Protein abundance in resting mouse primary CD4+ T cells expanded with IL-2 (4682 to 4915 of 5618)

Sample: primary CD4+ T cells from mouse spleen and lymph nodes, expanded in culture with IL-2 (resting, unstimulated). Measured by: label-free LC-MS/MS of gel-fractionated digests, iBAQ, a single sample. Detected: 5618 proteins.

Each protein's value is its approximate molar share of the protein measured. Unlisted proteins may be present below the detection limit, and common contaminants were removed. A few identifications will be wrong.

gene name	accession	protein	abundance (ppm)
Ccdc51	Q3URS9	Mitochondrial potassium channel	3.1
Rbck1	Q9WUB0	RanBP-type and C3HC4-type zinc finger-containing protein 1	3.1
Nkrf	Q8BY02	NF-kappa-B-repressing factor	3.1
Rbm45	Q8BHN5	RNA-binding protein 45	3.1
Mga	A2AWL7	MAX gene-associated protein	3.1
Med18	Q9CZ82	Mediator of RNA polymerase II transcription subunit 18	3.1
Zhx1	P70121	Zinc fingers and homeoboxes protein 1	3
Zer1	Q80ZJ6	Protein zer-1 homolog	3
Rnpc3	Q3UZ01	RNA-binding region-containing protein 3	3
Wdr91	Q7TMQ7	WD repeat-containing protein 91	3
Vps18	Q8R307	Vacuolar protein sorting-associated protein 18 homolog	3
Cep152	A2AUM9	Centrosomal protein of 152 kDa	3
Nedd4	P46935	E3 ubiquitin-protein ligase NEDD4	3
Zfp292	Q9Z2U2	Zinc finger protein 292	3
Cdan1	Q8CC12	Codanin-1	3
Brd8	Q8R3B7	Bromodomain-containing protein 8	3
Crtc3	Q91X84	CREB-regulated transcription coactivator 3	3
Dgcr8	Q9EQM6	Microprocessor complex subunit DGCR8	3
Gadd45gip1	Q9CR59	Large ribosomal subunit protein mL64	3
Tmem126b	Q9D1R1	Complex I assembly factor TMEM126B, mitochondrial	3
Plcb3	P51432	1-phosphatidylinositol 4,5-bisphosphate phosphodiesterase beta-3	3
Tsc2	Q61037	Tuberin	3
Spen	A2ADB1	Msx2-interacting protein	3
Plxnb2	B2RXS4	Plexin-B2	3
Rasa2	P58069	Ras GTPase-activating protein 2	3
Ascc2	Q91WR3	Activating signal cointegrator 1 complex subunit 2	3
Znf526	Q8BI66	Zinc finger protein 526	3
Chek2	Q9Z265	Serine/threonine-protein kinase Chk2	3
Bst2	Q8R2Q8	Bone marrow stromal antigen 2	3
Dis3l	Q8C0S1	DIS3-like exonuclease 1	3
Abhd17a	Q99JW1	Alpha/beta hydrolase domain-containing protein 17A	3
Zkscan3	Q91VW9	Zinc finger protein with KRAB and SCAN domains 3	3
Ppp2r2d	Q925E7	Serine/threonine-protein phosphatase 2A 55 kDa regulatory subunit B delta isoform	3
Ttk	P35761	Dual specificity protein kinase TTK	3
Tyw5	A2RSX7	tRNA wybutosine-synthesizing protein 5	3
Oxa1l	Q8BGA9	Mitochondrial inner membrane protein OXA1L	3
Guf1	Q8C3X4	Translation factor Guf1, mitochondrial	3
Brd7	O88665	Bromodomain-containing protein 7	2.9
Mcub	Q810S1	Calcium uniporter regulatory subunit MCUb, mitochondrial	2.9
Agap3	Q8VHH5	Arf-GAP with GTPase, ANK repeat and PH domain-containing protein 3	2.9
Drosha	Q5HZJ0	Ribonuclease 3	2.9
Rai1	Q61818	Retinoic acid-induced protein 1	2.9
Fsd1l	Q8BYN5	FSD1-like protein	2.9
Mvk	Q9R008	Mevalonate kinase	2.9
Herc1	E9PZP8	HECT-type E3 ubiquitin transferase	2.9
Emsy	Q8BMB0	BRCA2-interacting transcriptional repressor EMSY	2.9
Cog2	Q921L5	Conserved oligomeric Golgi complex subunit 2	2.9
Pbx2	O35984	Pre-B-cell leukemia transcription factor 2	2.9
Traf2	P39429	TNF receptor-associated factor 2	2.9
Arl5a/Arl5b/Arl5c	Q80ZU0	ADP-ribosylation factor-like protein 5A	2.9
Pisd	Q8BSF4	Phosphatidylserine decarboxylase proenzyme, mitochondrial	2.9
Tsen2	Q6P7W5	tRNA-splicing endonuclease subunit Sen2	2.9
Ecd	Q9CS74	Protein ecdysoneless homolog	2.9
Ndufaf7	Q9CWG8	Protein arginine methyltransferase NDUFAF7, mitochondrial	2.9
Tnrc6b	Q8BKI2	Trinucleotide repeat-containing gene 6B protein	2.9
Cdin1	Q3U4G0	CDAN1-interacting nuclease 1	2.9
Cwc25	Q9DBF7	Pre-mRNA-splicing factor CWC25 homolog	2.9
Ldb1	P70662	LIM domain-binding protein 1	2.9
Plcb2	A3KGF7	1-phosphatidylinositol 4,5-bisphosphate phosphodiesterase beta-2	2.9
H2-Q4	Q8HWB2	Histocompatibility 2, Q region locus 4	2.9
Saysd1	Q8K190	SAYSvFN domain-containing protein 1	2.9
Mccc2	Q3ULD5	Methylcrotonoyl-CoA carboxylase beta chain, mitochondrial	2.9
Slamf1	Q9QUM4	Signaling lymphocytic activation molecule	2.9
Limd1	Q9QXD8	LIM domain-containing protein 1	2.9
Dop1b	Q3UHQ6	Protein DOP1B	2.9
Slc7a6os	Q7TPE5	Probable RNA polymerase II nuclear localization protein SLC7A6OS	2.9
Fam91a1	Q3UVG3	Protein FAM91A1	2.9
Itgb3bp	Q9CQ82	Centromere protein R	2.8
Atxn1	P54254	Ataxin-1	2.8
Dmac2	Q9D7K5	Distal membrane-arm assembly complex protein 2	2.8
Cab39l	Q9DB16	Calcium-binding protein 39-like	2.8
Stau1	Q9Z108	Double-stranded RNA-binding protein Staufen homolog 1	2.8
Abhd6	Q8R2Y0	Monoacylglycerol lipase ABHD6	2.8
Fbxo28	Q8BIG4	F-box only protein 28	2.8
2700097O09Rik	Q6PGK3	RIKEN cDNA 2700097O09 gene	2.8
Tdrd3	Q91W18	Tudor domain-containing protein 3	2.8
Kdm1b	Q8CIG3	Lysine-specific histone demethylase 1B	2.8
Med8	Q9D7W5	Mediator of RNA polymerase II transcription subunit 8	2.8
Smg9	Q9DB90	Nonsense-mediated mRNA decay factor SMG9	2.8
Dcp1b	Q3U564	mRNA-decapping enzyme 1B	2.8
Cd96	Q3U0X8	T-cell surface protein tactile	2.8
Polr3b	P59470	DNA-directed RNA polymerase III subunit RPC2	2.8
Dpagt1	P42867	UDP-N-acetylglucosamine--dolichyl-phosphate N-acetylglucosaminephosphotransferase	2.8
Mmab	Q9D273	Corrinoid adenosyltransferase MMAB	2.8
Clk1/Clk4	P22518	Dual specificity protein kinase CLK1	2.8
Uprt	B1AVZ0	Uracil phosphoribosyltransferase homolog	2.8
Zfand1	Q8BFR6	AN1-type zinc finger protein 1	2.8
Osbpl7	A2A716	Oxysterol-binding protein	2.8
Ciao3	Q7TMW6	Cytosolic iron-sulfur assembly component 3	2.8
Rhoh	Q9D3G9	Rho-related GTP-binding protein RhoH	2.8
Tti1	Q91V83	TELO2-interacting protein 1 homolog	2.8
Nacc1	Q7TSZ8	Nucleus accumbens-associated protein 1	2.8
Minpp1	Q9Z2L6	Multiple inositol polyphosphate phosphatase 1	2.8
Bckdhb	Q6P3A8	2-oxoisovalerate dehydrogenase subunit beta, mitochondrial	2.8
Pggt1b	Q8BUY9	Geranylgeranyl transferase type-1 subunit beta	2.8
Tbrg1	Q3UB74	Transforming growth factor beta regulator 1	2.8
Osbpl2	Q8BX94	Oxysterol-binding protein-related protein 2	2.7
Rprd1a	Q8VDS4	Regulation of nuclear pre-mRNA domain-containing protein 1A	2.7
Nhlrc3	Q8CCH2	NHL repeat-containing protein 3	2.7
Q149G0	Q149G0	UPF0561 protein C2orf68 homolog	2.7
Cstf2t	Q8C7E9	Cleavage stimulation factor subunit 2 tau variant	2.7
Gmeb1	Q9JL60	Glucocorticoid modulatory element-binding protein 1	2.7
Utp11	Q9CZJ1	Probable U3 small nucleolar RNA-associated protein 11	2.7
Gimap6	Q8K349	GTPase IMAP family member 6	2.7
Pus3	Q9JI38	tRNA pseudouridine(38/39) synthase	2.7
Ing5	Q9D8Y8	Inhibitor of growth protein 5	2.7
Akap8l	Q9R0L7	A-kinase anchor protein 8-like	2.7
Dlgap4	B1AZP2	Disks large-associated protein 4	2.7
Trmt10a	Q8C1Z8	tRNA methyltransferase 10 homolog A	2.7
Nol12	Q8BG17	Nucleolar protein 12	2.7
Pan2	Q8BGF7	PAN2-PAN3 deadenylation complex catalytic subunit Pan2	2.7
Zfand2b	Q91X58	AN1-type zinc finger protein 2B	2.7
Gripap1	Q8VD04	GRIP1-associated protein 1	2.7
Rint1	Q8BZ36	RAD50-interacting protein 1	2.7
Hemk1	Q921L7	MTRF1L release factor glutamine methyltransferase	2.6
Ltv1	Q6NSQ7	Protein LTV1 homolog	2.6
Tgfb1	P04202	Transforming growth factor beta-1 proprotein	2.6
Heatr5a	Q5PRF0	HEAT repeat-containing protein 5A	2.6
Tgs1	Q923W1	Trimethylguanosine synthase	2.6
Ptpmt1	Q66GT5	Phosphatidylglycerophosphatase and protein-tyrosine phosphatase 1	2.6
Crcp	O35427	DNA-directed RNA polymerase III subunit RPC9	2.6
Tnfrsf4	P47741	Tumor necrosis factor receptor superfamily member 4	2.6
Rnf214	Q8BFU3	RING finger protein 214	2.6
Lipe	P54310	Hormone-sensitive lipase	2.6
Dnajb12	Q9QYI4	DnaJ homolog subfamily B member 12	2.6
Spag5	Q7TME2	Sperm-associated antigen 5	2.6
Abraxas1	Q8BPZ8	BRCA1-A complex subunit Abraxas 1	2.6
Afdn	Q9QZQ1	Afadin	2.6
Kif14	L0N7N1	Kinesin-like protein KIF14	2.6
Nmnat1	Q9EPA7	Nicotinamide/nicotinic acid mononucleotide adenylyltransferase 1	2.6
Cyb5r4	Q3TDX8	Cytochrome b5 reductase 4	2.6
Pfn2	Q9JJV2	Profilin-2	2.6
Scd2	P13011	Stearoyl-CoA desaturase 2	2.6
Casp7	P97864	Caspase-7	2.6
Dnase2	P56542	Deoxyribonuclease-2-alpha	2.6
Lpcat3	Q91V01	Lysophospholipid acyltransferase 5	2.6
Ankrd40	Q5SUE8	Ankyrin repeat domain-containing protein 40	2.6
Phrf1	A6H619	PHD and RING finger domain-containing protein 1	2.5
Lin54	Q571G4	Protein lin-54 homolog	2.5
Lrrc41	Q8K1C9	Leucine-rich repeat-containing protein 41	2.5
Kmt2b	O08550	Histone-lysine N-methyltransferase 2B	2.5
Vrk2	Q8BN21	Serine/threonine-protein kinase VRK2	2.5
Bola3	Q8CEI1	BolA-like protein 3	2.5
Serhl	Q9EPB5	Serine hydrolase-like protein	2.5
Phf23	Q8BSN5	PHD finger protein 23	2.5
Cdyl2	Q9D5D8	Chromodomain Y-like protein 2	2.5
Sidt2	Q8CIF6	SID1 transmembrane family member 2	2.5
Tapbpl	Q8VD31	Tapasin-related protein	2.5
Ercc4	Q9QZD4	DNA repair endonuclease XPF	2.5
Fam193a	Q8CGI1	Protein FAM193A	2.5
Ogfod3	Q9D136	2-oxoglutarate and iron-dependent oxygenase domain-containing protein 3	2.5
Chmp7	Q8R1T1	Charged multivesicular body protein 7	2.5
Tnip2	Q99JG7	TNFAIP3-interacting protein 2	2.5
Lrrc8a	Q80WG5	Volume-regulated anion channel subunit LRRC8A	2.5
Sfxn2	Q925N2	Sideroflexin-2	2.5
Atr	Q9JKK8	Serine/threonine-protein kinase ATR	2.5
Jmjd6	Q9ERI5	Bifunctional arginine demethylase and lysyl-hydroxylase JMJD6	2.5
Bcat1	P24288	Branched-chain-amino-acid aminotransferase, cytosolic	2.5
Mki67	E9PVX6	Proliferation marker protein Ki-67	2.5
Uckl1	Q91YL3	Uridine-cytidine kinase-like 1	2.5
Kctd10	Q922M3	BTB/POZ domain-containing adapter for CUL3-mediated RhoA degradation protein 3	2.5
Alcam	Q61490	CD166 antigen	2.5
Rad54l2	Q99NG0	Helicase ARIP4	2.4
Atl2	Q6PA06	Atlastin-2	2.4
Ibtk	Q6ZPR6	Inhibitor of Bruton tyrosine kinase	2.4
Slc4a2	P13808	Anion exchange protein 2	2.4
Abca7	Q91V24	ATP-binding cassette sub-family A member 7	2.4
Hacd2	Q9D3B1	Very-long-chain (3R)-3-hydroxyacyl-CoA dehydratase 2	2.4
Map3k7	Q62073	Mitogen-activated protein kinase kinase kinase 7	2.4
Nbr1	P97432	Next to BRCA1 gene 1 protein	2.4
Ndc1	Q8VCB1	Nucleoporin NDC1	2.4
Iqgap3	F8VQ29	IQ motif containing GTPase activating protein 3	2.4
Icam1	P13597	Intercellular adhesion molecule 1	2.4
Odf2	A3KGV1	Outer dense fiber protein 2	2.4
Zmym3	Q9JLM4	Zinc finger MYM-type protein 3	2.4
Tent2	Q91YI6	Poly(A) RNA polymerase GLD2	2.4
Rrad	O88667	GTP-binding protein RAD	2.4
Hs1bp3	Q3TC93	HCLS1-binding protein 3	2.4
Rpp40	Q8R1F9	Ribonuclease P protein subunit p40	2.4
Adarb1	Q91ZS8	Double-stranded RNA-specific editase 1	2.4
Nrde2	Q80XC6	Nuclear exosome regulator NRDE2	2.4
Smarcad1	Q04692	SWI/SNF-related matrix-associated actin-dependent regulator of chromatin subfamily A containing DEAD/H box 1	2.4
Gnb4	P29387	Guanine nucleotide-binding protein subunit beta-4	2.4
Arhgap31	A6X8Z5	Rho GTPase-activating protein 31	2.4
Bpnt2	Q80V26	Golgi-resident adenosine 3',5'-bisphosphate 3'-phosphatase	2.3
Zfp871	Q80XN4	Zinc finger protein 871	2.3
Chid1	Q922Q9	Chitinase domain-containing protein 1	2.3
Sptlc1	O35704	Serine palmitoyltransferase 1	2.3
Trim65	Q8BFW4	E3 ubiquitin-protein ligase TRIM65	2.3
Stx11	Q9D3G5	Syntaxin-11	2.3
Caap1	Q8VDY9	Caspase activity and apoptosis inhibitor 1	2.3
Dxo	O70348	Decapping and exoribonuclease protein	2.3
Adap1	E9PY16	ArfGAP with dual PH domains 1	2.3
Blm	O88700	RecQ-like DNA helicase BLM	2.3
Braf	P28028	Serine/threonine-protein kinase B-raf	2.3
Pde2a	Q922S4	cGMP-dependent 3',5'-cyclic phosphodiesterase	2.3
Mpnd	Q3TV65	MPN domain-containing protein	2.3
Ptpn22	P29352	Tyrosine-protein phosphatase non-receptor type 22	2.3
Dhx58	Q99J87	ATP-dependent RNA helicase DHX58	2.3
Hspbap1	Q8BK58	HSPB1-associated protein 1	2.3
Uimc1	Q5U5Q9	BRCA1-A complex subunit RAP80	2.3
Akap10	O88845	A-kinase anchor protein 10, mitochondrial	2.3
Sinhcaf	Q8C8M1	SIN3-HDAC complex-associated factor	2.3
Rpusd1	Q8VCZ8	RNA pseudouridylate synthase domain-containing protein 1	2.3
Topbp1	Q6ZQF0	DNA topoisomerase 2-binding protein 1	2.3
Mrtfb	P59759	Myocardin-related transcription factor B	2.3
Zfp36l1	P23950	mRNA decay activator protein ZFP36L1	2.3
Zgpat	Q8VDM1	Zinc finger CCCH-type with G patch domain-containing protein	2.3
Tnk2	O54967	Activated CDC42 kinase 1	2.2
Tada1	Q99LM9	Transcriptional adapter 1	2.2
Tmem209	Q8BRG8	Transmembrane protein 209	2.2
Dffb	O54788	DNA fragmentation factor subunit beta	2.2
Gpn3	Q9D3W4	GPN-loop GTPase 3	2.2
Phf11b	B4XVQ1	PHD finger protein 11-like	2.2
Arhgap26	Q6ZQ82	Rho GTPase-activating protein 26	2.2
Lpcat4	Q6NVG1	Lysophospholipid acyltransferase LPCAT4	2.2
Fam3a	Q9D8T0	Protein FAM3A	2.2
Tor1b	Q9ER41	Torsin-1B	2.2
Slc25a40	Q8BGP6	Mitochondrial glutathione transporter SLC25A40	2.2
Ddx55	Q6ZPL9	ATP-dependent RNA helicase DDX55	2.2
Thap12	Q9CUX1	52 kDa repressor of the inhibitor of the protein kinase	2.2
Trex1	Q91XB0	Three-prime repair exonuclease 1	2.2
Sde2	Q8K1J5	Splicing regulator SDE2	2.2
Kansl1	Q80TG1	KAT8 regulatory NSL complex subunit 1	2.2
Rnf166	Q3U9F6	E3 ubiquitin-protein ligase RNF166	2.2
Wdr59	Q8C0M0	GATOR2 complex protein WDR59	2.2
Sh2d3c	Q9QZS8	SH2 domain-containing protein 3C	2.2
Dcp2	Q9CYC6	m7GpppN-mRNA hydrolase	2.2
Scarb1	Q61009	Scavenger receptor class B member 1	2.2
Cdk10	Q3UMM4	Cyclin-dependent kinase 10	2.2
Gtpbp2	Q3UJK4	GTP-binding protein 2	2.2
Igf1r	Q60751	Insulin-like growth factor 1 receptor	2.2
Tcf25	Q8R3L2	Ribosome quality control complex subunit TCF25	2.2
Cdk5rap3	Q99LM2	CDK5 regulatory subunit-associated protein 3	2.2